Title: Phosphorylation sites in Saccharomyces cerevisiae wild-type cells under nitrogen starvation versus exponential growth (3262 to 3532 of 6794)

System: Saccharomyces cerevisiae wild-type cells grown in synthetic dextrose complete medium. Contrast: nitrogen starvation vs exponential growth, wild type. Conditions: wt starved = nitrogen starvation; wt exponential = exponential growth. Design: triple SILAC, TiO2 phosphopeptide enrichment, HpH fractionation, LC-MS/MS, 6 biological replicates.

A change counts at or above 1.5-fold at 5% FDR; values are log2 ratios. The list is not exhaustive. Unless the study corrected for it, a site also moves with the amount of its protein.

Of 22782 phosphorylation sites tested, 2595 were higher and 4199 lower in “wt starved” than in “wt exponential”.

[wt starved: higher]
QDR3 S57, Quinidine resistance protein 3 [P38227]: +0.8, 6/6 agree
HSP26 S208, Heat shock protein 26 [P15992]: +0.8, 6/6 agree
PRS5 S123, Ribose-phosphate pyrophosphokinase 5 [Q12265]: +0.8, 6/6 agree
LIA1 S169, Deoxyhypusine hydroxylase [P47120]: +0.8, 2/2 agree
RAD53 S424, Serine/threonine-protein kinase RAD53 [P22216]: +0.8, 3/3 agree
KEL1 S703, Kelch repeat-containing protein 1 [P38853]: +0.8, 6/6 agree
PHM7 S844, Phosphate metabolism protein 7 [Q12252]: +0.8, 2/2 agree
ATG1 S504, Serine/threonine-protein kinase ATG1 [P53104]: +0.8, 5/5 agree
SCD5 S608, Protein SCD5 [P34758]: +0.8, 4/4 agree
SIC1 S198, Protein SIC1 [P38634]: +0.8, 3/3 agree
RGT1 T271, Glucose transport transcription regulator RGT1 [P32862]: +0.8, 2/2 agree
HAA1 S274, Transcriptional activator HAA1 [Q12753]: +0.8, 6/6 agree
ENT2 S173, Epsin-2 [Q05785]: +0.8, 6/6 agree
BMH2 S33, Protein BMH2 [P34730]: +0.8, 2/2 agree
RPA14 S121, DNA-directed RNA polymerase I subunit RPA14 [P50106]: +0.8, 6/6 agree
SND1 S403, SRP-independent targeting protein 1 [Q04007]: +0.8, 6/6 agree
TSL1 S49, Trehalose synthase complex regulatory subunit TSL1 [P38427]: +0.8, 6/6 agree
GPA2 T13, Guanine nucleotide-binding protein alpha-2 subunit [P10823]: +0.8, 5/5 agree
RTG3 S241, Retrograde regulation protein 3 [P38165]: +0.8, 5/5 agree
RMD1 S102, Sporulation protein RMD1 [Q03441]: +0.8, 2/2 agree
SOD1 T111, Superoxide dismutase [Cu-Zn] [P00445]: +0.8, 3/3 agree
BOI2 S124, BEM1-interacting protein 2 [P39969]: +0.8, 2/2 agree
CTR1 S332, Copper transport protein CTR1 [P49573]: +0.8, 5/5 agree
JIP4 S568, Uncharacterized protein JIP4 [Q03361]: +0.8, 2/2 agree
PTC1 S5, Protein phosphatase 2C homolog 1 [P35182]: +0.8, 6/6 agree
MUK1 S67, Protein MUK1 [Q02866]: +0.8, 6/6 agree
PBP1 S104, PAB1-binding protein 1 [P53297]: +0.8, 3/3 agree
PXL1 S124, Paxillin-like protein 1 [P36166]: +0.8, 6/6 agree
ARK1 S568, Actin-regulating kinase 1 [P53974]: +0.8, 3/3 agree
SIP1 T196, SNF1 protein kinase subunit beta-1 [P32578]: +0.8, 6/6 agree
KIN82 S14, Serine/threonine-protein kinase KIN82 [P25341]: +0.8, 6/6 agree
APM4 S157, AP-2 complex subunit mu [Q99186]: +0.8, 4/4 agree
YPL150W S620, Putative serine/threonine-protein kinase YPL150W [Q12152]: +0.8, 4/4 agree
NTE1 S670, Lysophospholipase NTE1 [Q04958]: +0.8, 6/6 agree
TDA9 S527, Probable transcription factor TDA9 [Q04545]: +0.8, 6/6 agree
GSY1 S655, Glycogen [starch] synthase isoform 1 [P23337]: +0.8, 6/6 agree
SIP1 S81, SNF1 protein kinase subunit beta-1 [P32578]: +0.8, 2/2 agree
KCS1 S502, Inositol hexakisphosphate kinase 1 [Q12494]: +0.8, 5/5 agree
MED7 S214 and/or S216, Mediator of RNA polymerase II transcription subunit 7 [Q08278]: +0.8, 2/2 agree
HPC2 S128, Histone promoter control protein 2 [Q01448]: +0.8, 6/6 agree
PHM7 T801, Phosphate metabolism protein 7 [Q12252]: +0.8, 2/2 agree
OSH3 T430, Oxysterol-binding protein homolog 3 [P38713]: +0.8, 6/6 agree
SYP1 S308, Suppressor of yeast profilin deletion [P25623]: +0.8, 4/4 agree
FPK1 S35, Flippase kinase 1 [P53739]: +0.8, 6/6 agree
TIF4632 T196, Eukaryotic initiation factor 4F subunit p130 [P39936]: +0.8, 6/6 agree
NBR9 S44, Endonuclease NBR9 [Q08954]: +0.8, 2/2 agree
YBT1 S968, ATP-dependent bile acid permease [P32386]: +0.8, 6/6 agree
KEL1 S1009, Kelch repeat-containing protein 1 [P38853]: +0.8, 4/4 agree
GAL11 T800, Mediator of RNA polymerase II transcription subunit 15 [P19659]: +0.8, 6/6 agree
CDC60 T142, Leucine--tRNA ligase, cytoplasmic [P26637]: +0.8, 6/6 agree
GYP5 S834, GTPase-activating protein GYP5 [Q12344]: +0.8, 6/6 agree
NSG2 S63, Protein NSG2 [P53898]: +0.8, 6/6 agree
HOS4 S698, Protein HOS4 [P40480]: +0.8, 6/6 agree
GPA2 S113, Guanine nucleotide-binding protein alpha-2 subunit [P10823]: +0.8, 3/3 agree
CMP2 T481, Serine/threonine-protein phosphatase 2B catalytic subunit A2 [P14747]: +0.8, 6/6 agree
FPS1 S598, Glycerol uptake/efflux facilitator protein [P23900]: +0.8, 4/4 agree
ATG26 S44, Sterol 3-beta-glucosyltransferase [Q06321]: +0.8, 4/4 agree
LST4 S11, Protein LST4 [P34239]: +0.8, 3/3 agree
ORC2 S164, Origin recognition complex subunit 2 [P32833]: +0.8, 2/2 agree
TPM1 S67, Tropomyosin-1 [P17536]: +0.8, 6/6 agree
SET1 S655, Histone-lysine N-methyltransferase, H3 lysine-4 specific [P38827]: +0.8, 6/6 agree
HBT1 S857, Protein HBT1 [Q07653]: +0.8, 6/6 agree
SEC16 S1611, COPII coat assembly protein SEC16 [P48415]: +0.8, 6/6 agree
EDE1 S510, EH domain-containing and endocytosis protein 1 [P34216]: +0.8, 2/2 agree
IFH1 T757, Protein IFH1 [P39520]: +0.8, 6/6 agree
HER1 S1200, HMG2-induced ER-remodeling protein 1 [Q12276]: +0.8, 6/6 agree
YKL075C S163, Uncharacterized protein YKL075C [P36083]: +0.8, 2/2 agree
YNR014W S156, Uncharacterized protein YNR014W [P53719]: +0.8, 4/4 agree
PGI1 S142, Glucose-6-phosphate isomerase [P12709]: +0.8, 6/6 agree
UME6 S316, Transcriptional regulatory protein UME6 [P39001]: +0.8, 6/6 agree
PML39 T316, Pre-mRNA leakage protein 39 [Q03760]: +0.8, 4/4 agree
YSP2 S572, Membrane-anchored lipid-binding protein YSP2 [Q06681]: +0.8, 6/6 agree
VPS54 S72, Vacuolar protein sorting-associated protein 54 [Q12071]: +0.8, 6/6 agree
DST1 T224, Transcription elongation factor S-II [P07273]: +0.8, 5/5 agree
FPK1 T146, Flippase kinase 1 [P53739]: +0.8, 2/2 agree
NGL3 S24, Probable RNA exonuclease NGL3 [Q03210]: +0.8, 5/6 agree
YGR237C T677, Uncharacterized protein YGR237C [P50089]: +0.8, 2/2 agree
ENT1 S163, Epsin-1 [Q12518]: +0.8, 6/6 agree
YGR130C S635, Uncharacterized protein YGR130C [P53278]: +0.8, 2/2 agree
LAS17 S586, Proline-rich protein LAS17 [Q12446]: +0.8, 6/6 agree
SGM1 S31, Protein SGM1 [P47166]: +0.8, 4/4 agree
RMD8 S392, Sporulation protein RMD8 [P43620]: +0.8, 6/6 agree
SRP21 S154, Signal recognition particle subunit SRP21 [P32342]: +0.8, 5/5 agree
LDB19 S113, Protein LDB19 [Q12502]: +0.8, 6/6 agree
LSB1 S119, LAS seventeen-binding protein 1 [P53281]: +0.8, 3/3 agree
MGA1 S209, Protein MGA1 [P53050]: +0.8, 6/6 agree
YHR097C S338, Uncharacterized protein YHR097C [P38809]: +0.8, 6/6 agree
OSH7 S11, Oxysterol-binding protein homolog 7 [P38755]: +0.8, 6/6 agree
UBP6 S266, Ubiquitin carboxyl-terminal hydrolase 6 [P43593]: +0.8, 3/3 agree
RCN1 S150, Calcipressin-like protein [P36054]: +0.8, 5/6 agree
NHA1 T765, Na(+)/H(+) antiporter [Q99271]: +0.8, 6/6 agree
CIN8 S242, Kinesin-like protein CIN8 [P27895]: +0.8, 2/2 agree
NCE102 S171, Non-classical export protein 2 [Q12207]: +0.8, 6/6 agree
HEL2 S362, E3 ubiquitin-protein ligase HEL2 [Q05580]: +0.8, 6/6 agree
NOB1 S367, 20S-pre-rRNA D-site endonuclease NOB1 [Q08444]: +0.8, 6/6 agree
BIT61 S155, Target of rapamycin complex 2 subunit BIT61 [P47041]: +0.8, 6/6 agree
PPZ1 S197, Serine/threonine-protein phosphatase PP-Z1 [P26570]: +0.8, 6/6 agree
MSN4 S279, Zinc finger protein MSN4 [P33749]: +0.8, 2/2 agree
TCO89 S257, Target of rapamycin complex 1 subunit TCO89 [Q08921]: +0.8, 6/6 agree
TFB6 T71, General transcription and DNA repair factor IIH subunit TFB6 [Q08816]: +0.8, 2/2 agree
BUD22 S488, Bud site selection protein 22 [Q04347]: +0.8, 2/2 agree
FRS2 S153, Phenylalanine--tRNA ligase alpha subunit [P15625]: +0.8, 2/2 agree
YEH2 S109, Sterol esterase 2 [Q07950]: +0.8, 2/2 agree
ALY2 S838, Arrestin-related trafficking adapter 3 [P47029]: +0.8, 6/6 agree
PIN4 S389, RNA-binding protein PIN4 [P34217]: +0.8, 5/6 agree
GIS1 S747, Transcriptional activator/repressor GIS1 [Q03833]: +0.8, 4/4 agree
GIS1 T353, Transcriptional activator/repressor GIS1 [Q03833]: +0.8, 6/6 agree
RGA2 S2, Rho-type GTPase-activating protein 2 [Q06407]: +0.8, 2/2 agree
YGR237C S642, Uncharacterized protein YGR237C [P50089]: +0.8, 6/6 agree
TNA1 T67, High-affinity nicotinic acid transporter [P53322]: +0.8, 6/6 agree
RGA2 S702, Rho-type GTPase-activating protein 2 [Q06407]: +0.8, 6/6 agree
BUB1 T453, Spindle assembly checkpoint serine/threonine-protein kinase BUB1 [P41695]: +0.8, 2/2 agree
GIP2 T198, GLC7-interacting protein 2 [P40036]: +0.8, 5/5 agree
SNU66 S64, 66 kDa U4/U6.U5 small nuclear ribonucleoprotein component [Q12420]: +0.8, 5/5 agree
SEC9 S210, Protein transport protein SEC9 [P40357]: +0.8, 4/4 agree
YIL161W T25, Uncharacterized protein YIL161W [P40449]: +0.8, 3/3 agree
PDR12 S52, ATP-dependent permease PDR12 [Q02785]: +0.8, 6/6 agree
RPL16B S20, Large ribosomal subunit protein uL13B [P26785]: +0.8, 5/5 agree
KKQ8 S238, Probable serine/threonine-protein kinase KKQ8 [P36004]: +0.8, 6/6 agree
ORC2 S166, Origin recognition complex subunit 2 [P32833]: +0.8, 6/6 agree
IPT1 S388, Inositolphosphotransferase 1 [P38954]: +0.8, 3/3 agree
OYE2 S161, NADPH dehydrogenase 2 [Q03558]: +0.8, 2/2 agree
UIP4 S98, ULP1-interacting protein 4 [Q08926]: +0.8, 5/5 agree
NAP1 S69, Nucleosome assembly protein [P25293]: +0.8, 6/6 agree
ITR1 S55, Myo-inositol transporter 1 [P30605]: +0.8, 6/6 agree
ROX3 S201, Mediator of RNA polymerase II transcription subunit 19 [P25046]: +0.8, 2/2 agree
RGA1 S521, Rho-type GTPase-activating protein 1 [P39083]: +0.8, 2/2 agree
ILS1 S9, Isoleucine--tRNA ligase, cytoplasmic [P09436]: +0.8, 4/4 agree
RSC8 S44, Chromatin structure-remodeling complex protein RSC8 [P43609]: +0.8, 3/3 agree
ATG9 S787, Autophagy-related protein 9 [Q12142]: +0.8, 6/6 agree
NGR1 T637, Negative growth regulatory protein NGR1 [P32831]: +0.8, 6/6 agree
LAM5 T110, Membrane-anchored lipid-binding protein LAM5 [P43560]: +0.8, 6/6 agree
HSP60 S407, Heat shock protein 60, mitochondrial [P19882]: +0.8, 4/4 agree
YGR126W S161, Uncharacterized protein YGR126W [P53274]: +0.8, 4/5 agree
NSP1 S811, Nucleoporin NSP1 [P14907]: +0.8, 5/5 agree
TRP3 S2, Multifunctional tryptophan biosynthesis protein [P00937]: +0.8, 6/6 agree

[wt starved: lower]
APL3 S738, AP-2 complex subunit alpha [P38065]: -1.2, 6/6 agree
EIS1 S72, Eisosome protein 1 [Q05050]: -1.2, 4/4 agree
GYP1 S53, GTPase-activating protein GYP1 [Q08484]: -1.2, 4/4 agree
SEC2 S524, Rab guanine nucleotide exchange factor SEC2 [P17065]: -1.2, 6/6 agree
YDR338C S113, Uncharacterized transporter YDR338C [Q05497]: -1.2, 2/2 agree
MSA2 S244, Putative transcriptional activator MSA2 [P36157]: -1.2, 6/6 agree
BCK1 T1338, Serine/threonine-protein kinase BCK1/SLK1/SSP31 [Q01389]: -1.2, 4/4 agree
FRT1 S363, Protein HPH1 [Q99332]: -1.2, 6/6 agree
DPH2 T449, 2-(3-amino-3-carboxypropyl)histidine synthase subunit 2 [P32461]: -1.2, 5/5 agree
NPR1 S238, Nitrogen permease reactivator protein [P22211]: -1.2, 2/2 agree
CHS2 S86, Chitin synthase 2 [P14180]: -1.2, 6/6 agree
VPS51 S14, Vacuolar protein sorting-associated protein 51 [P36116]: -1.2, 3/3 agree
TY1B-BL S1105, Transposon Ty1-BL Gag-Pol polyprotein [Q12490]: -1.2, 3/3 agree
TCO89 S305, Target of rapamycin complex 1 subunit TCO89 [Q08921]: -1.2, 6/6 agree
SAS10 T488, Something about silencing protein 10 [Q12136]: -1.2, 4/4 agree
INP53 S1038, Polyphosphatidylinositol phosphatase INP53 [Q12271]: -1.2, 6/6 agree
MPS1 S363, Serine/threonine-protein kinase MPS1 [P54199]: -1.2, 4/4 agree
YMR124W S265, Uncharacterized protein YMR124W [P39523]: -1.2, 2/2 agree
STF2 S69, ATPase-stabilizing factor 15 kDa protein [P16965]: -1.2, 6/6 agree
UBP11 S212, Ubiquitin carboxyl-terminal hydrolase 11 [P36026]: -1.2, 3/3 agree
BNI1 T1918, Protein BNI1 [P41832]: -1.2, 6/6 agree
MTC4 T257, Maintenance of telomere capping protein 4 [P38335]: -1.2, 6/6 agree
SET2 S516, Histone-lysine N-methyltransferase, H3 lysine-36 specific [P46995]: -1.2, 2/2 agree
SYP1 S401, Suppressor of yeast profilin deletion [P25623]: -1.2, 3/3 agree
TSC11 T28, Target of rapamycin complex 2 subunit TSC11 [P40061]: -1.2, 6/6 agree
MYO1 S1360, Myosin-1 [P08964]: -1.2, 4/4 agree
BUD4 T466, Bud site selection protein 4 [P47136]: -1.2, 4/4 agree
CHK1 T321, Serine/threonine-protein kinase CHK1 [P38147]: -1.2, 3/3 agree
SPT21 S276, Protein SPT21 [P35209]: -1.2, 6/6 agree
RSA3 S7, Ribosome assembly protein 3 [Q05942]: -1.2, 6/6 agree
RCK2 S516, Serine/threonine-protein kinase RCK2 [P38623]: -1.2, 6/6 agree
ESC1 S1057, Silent chromatin protein ESC1 [Q03661]: -1.2, 5/5 agree
VHS2 S409, Protein VHS2 [P40463]: -1.2, 6/6 agree
STE3 S438, Pheromone a factor receptor [P06783]: -1.2, 4/4 agree
CDH1 S47, APC/C activator protein CDH1 [P53197]: -1.2, 4/4 agree
PRS5 S373, Ribose-phosphate pyrophosphokinase 5 [Q12265]: -1.2, 3/3 agree
PDS1 S132, Securin [P40316]: -1.2, 6/6 agree
DNA2 S98, DNA replication ATP-dependent helicase/nuclease DNA2 [P38859]: -1.2, 5/5 agree
ZAP1 S151, Zinc-responsive transcriptional regulator ZAP1 [P47043]: -1.2, 3/3 agree
SWI4 T20, Regulatory protein SWI4 [P25302]: -1.2, 6/6 agree
YMR124W S396, Uncharacterized protein YMR124W [P39523]: -1.2, 3/3 agree
YKR041W T75, Uncharacterized protein YKR041W [P36134]: -1.2, 3/3 agree
STE5 S120, Protein STE5 [P32917]: -1.2, 6/6 agree
HAL5 T157, Serine/threonine-protein kinase HAL5 [P38970]: -1.2, 6/6 agree
CAF120 T772, CCR4-NOT transcriptional complex subunit CAF120 [P53836]: -1.2, 3/3 agree
MBP1 T134, Transcription factor MBP1 [P39678]: -1.2, 5/5 agree
GDS1 S269, Protein GDS1 [P41913]: -1.2, 5/5 agree
WHI3 T479, Protein WHI3 [P34761]: -1.2, 6/6 agree
DUO1 T30, DASH complex subunit DUO1 [P53168]: -1.2, 6/6 agree
MLF3 S247, Protein MLF3 [P32047]: -1.2, 6/6 agree
SOK2 S380, Protein SOK2 [P53438]: -1.2, 5/5 agree
FPS1 S137, Glycerol uptake/efflux facilitator protein [P23900]: -1.2, 3/3 agree
SKG6 S237, Protein SKG6 [P32900]: -1.2, 3/3 agree
SEC16 S844, COPII coat assembly protein SEC16 [P48415]: -1.2, 2/2 agree
CDC27 S285, Anaphase-promoting complex subunit CDC27 [P38042]: -1.2, 3/3 agree
LEU3 T97, Regulatory protein LEU3 [P08638]: -1.2, 3/3 agree
MKS1 S548, Negative regulator of RAS-cAMP pathway [P34072]: -1.2, 5/5 agree
NDD1 S384, Nuclear division defective protein 1 [Q08887]: -1.2, 5/5 agree
ACM1 S126, APC/C-CDH1 modulator 1 [Q08981]: -1.2, 4/4 agree
MSN4 S178, Zinc finger protein MSN4 [P33749]: -1.2, 5/6 agree
PET20 S108, Protein PET20, mitochondrial [Q99373]: -1.2, 4/5 agree
MPS1 T3, Serine/threonine-protein kinase MPS1 [P54199]: -1.2, 6/6 agree
REB1 S386, DNA-binding protein REB1 [P21538]: -1.2, 5/5 agree
NUP2 S333, Nucleoporin NUP2 [P32499]: -1.2, 2/2 agree
YBR138C S264, Uncharacterized protein YBR138C [P38277]: -1.2, 6/6 agree
GIC2 S316, GTPase-interacting component 2 [Q06648]: -1.2, 5/5 agree
MEC3 S368, DNA damage checkpoint control protein MEC3 [Q02574]: -1.2, 6/6 agree
AIM44 S737 and/or S740, Altered inheritance of mitochondria protein 44 [Q99299]: -1.2, 2/2 agree
RNT1 S468, Ribonuclease 3 [Q02555]: -1.2, 5/5 agree
IRR1 S14, Cohesin subunit SCC3 [P40541]: -1.2, 2/2 agree
NIF3 S214, NGG1-interacting factor 3 [P53081]: -1.2, 2/2 agree
RNR1 S822, Ribonucleoside-diphosphate reductase large chain 1 [P21524]: -1.2, 4/4 agree
TPO3 S63, Polyamine transporter 3 [Q06451]: -1.2, 6/6 agree
YNL208W S70, Uncharacterized protein YNL208W [P40159]: -1.2, 6/6 agree
CYC8 S793, General transcriptional corepressor CYC8 [P14922]: -1.2, 6/6 agree
RAP1 S342, DNA-binding protein RAP1 [P11938]: -1.2, 2/2 agree
MSH6 S40, DNA mismatch repair protein MSH6 [Q03834]: -1.2, 3/3 agree
SER33 S2, D-3-phosphoglycerate dehydrogenase 2 [P40510]: -1.2, 6/6 agree
BEM1 T51, Bud emergence protein 1 [P29366]: -1.2, 6/6 agree
PTC2 S264, Protein phosphatase 2C homolog 2 [P39966]: -1.2, 3/3 agree
MSA1 S601, G1-specific transcription factors activator MSA1 [Q08471]: -1.2, 5/5 agree
SCH9 S297, Serine/threonine-protein kinase SCH9 [P11792]: -1.2, 2/2 agree
PDS1 S170, Securin [P40316]: -1.2, 6/6 agree
NET1 S511, Nucleolar protein NET1 [P47035]: -1.2, 5/5 agree
DOT6 T510, Transcriptional regulatory protein DOT6 [P40059]: -1.2, 4/4 agree
MLP1 T1847, Protein MLP1 [Q02455]: -1.2, 3/3 agree
PSK1 S307, Serine/threonine-protein kinase PSK1 [P31374]: -1.2, 5/5 agree
NDD1 S530, Nuclear division defective protein 1 [Q08887]: -1.2, 6/6 agree
STP2 S143, Transcription factor STP2 [P38704]: -1.2, 5/5 agree
HSP10 S10, 10 kDa heat shock protein, mitochondrial [P38910]: -1.2, 5/5 agree
TKL1 S362, Transketolase 1 [P23254]: -1.2, 2/2 agree
STE5 T41, Protein STE5 [P32917]: -1.2, 2/2 agree
TOD6 S337, Transcriptional regulatory protein TOD6 [P34219]: -1.2, 6/6 agree
HST3 S7, NAD-dependent histone deacetylase HST3 [P53687]: -1.2, 6/6 agree
YLR152C S183, Uncharacterized transporter YLR152C [P54072]: -1.2, 4/4 agree
YIF1 T23, Protein transport protein YIF1 [P53845]: -1.2, 3/3 agree
AGE2 S207, ADP-ribosylation factor GTPase-activating protein effector protein 2 [P40529]: -1.2, 6/6 agree
EHT1 S332, Medium-chain fatty acid ethyl ester synthase/esterase 2 [P38295]: -1.2, 4/4 agree
BCK1 S417, Serine/threonine-protein kinase BCK1/SLK1/SSP31 [Q01389]: -1.2, 6/6 agree
BUD4 T49, Bud site selection protein 4 [P47136]: -1.2, 5/5 agree
DBP7 S79, ATP-dependent RNA helicase DBP7 [P36120]: -1.2, 4/4 agree
ZDS1 S114, Protein ZDS1 [P50111]: -1.2, 3/3 agree
ALK1 S291, Serine/threonine-protein kinase Haspin homolog ALK1 [P43633]: -1.2, 6/6 agree
RAD61 S100, Protein RAD61 [Q99359]: -1.2, 2/2 agree
KRE5 T291, Killer toxin-resistance protein 5 [P22023]: -1.2, 2/2 agree
MCM4 S75, DNA replication licensing factor MCM4 [P30665]: -1.2, 2/2 agree
NOT5 S277, General negative regulator of transcription subunit 5 [Q12514]: -1.2, 4/4 agree
DBF4 T473, DDK kinase regulatory subunit DBF4 [P32325]: -1.2, 5/5 agree
NUP60 S480, Nucleoporin NUP60 [P39705]: -1.2, 6/6 agree
VSB1 S832, Vacuolar basic amino acid transporter VSB1 [P53273]: -1.2, 6/6 agree
BMS1 T711, Ribosome biogenesis protein BMS1 [Q08965]: -1.2, 2/2 agree
FAR11 S81, Factor arrest protein 11 [P53917]: -1.2, 6/6 agree
WHI4 S43, Protein WHI4 [Q07655]: -1.2, 2/2 agree
GCS1 T328, ADP-ribosylation factor GTPase-activating protein GCS1 [P35197]: -1.2, 4/4 agree
MCM3 S800, DNA replication licensing factor MCM3 [P24279]: -1.2, 6/6 agree
VAC14 S337, Vacuole morphology and inheritance protein 14 [Q06708]: -1.2, 2/2 agree
CDC5 T70, Cell cycle serine/threonine-protein kinase CDC5/MSD2 [P32562]: -1.2, 6/6 agree
DNF2 S403, Phospholipid-transporting ATPase DNF2 [Q12675]: -1.2, 4/4 agree
SAC3 S1242, Nuclear mRNA export protein SAC3 [P46674]: -1.2, 2/2 agree
ALY2 S749, Arrestin-related trafficking adapter 3 [P47029]: -1.2, 2/2 agree
VIR1 T833, Protein virilizer [P53185]: -1.2, 4/4 agree
YSP2 S1246, Membrane-anchored lipid-binding protein YSP2 [Q06681]: -1.2, 6/6 agree
LMO1 S549, ELMO family protein LMO1 [Q07799]: -1.2, 3/3 agree
SCY1 S668, Protein kinase-like protein SCY1 [P53009]: -1.2, 4/4 agree
SMF1 S516, Manganese transporter SMF1 [P38925]: -1.2, 6/6 agree
SYP1 S331, Suppressor of yeast profilin deletion [P25623]: -1.2, 6/6 agree
CAF4 T134, CCR4-associated factor 4 [P36130]: -1.2, 3/3 agree
ORM1 S35, Protein ORM1 [P53224]: -1.2, 6/6 agree
SMI1 S188, Cell wall assembly regulator SMI1 [P32566]: -1.2, 6/6 agree
RFA2 S11, Replication factor A protein 2 [P26754]: -1.2, 5/5 agree
RGC1 T844, Regulator of the glycerol channel 1 [Q06108]: -1.2, 3/3 agree
TRK1 T1196, High-affinity potassium transport protein [P12685]: -1.2, 6/6 agree
SPA2 S1122, Protein SPA2 [P23201]: -1.2, 6/6 agree
CHS2 S166, Chitin synthase 2 [P14180]: -1.2, 6/6 agree
YER079W S66, Uncharacterized protein YER079W [P40052]: -1.2, 2/2 agree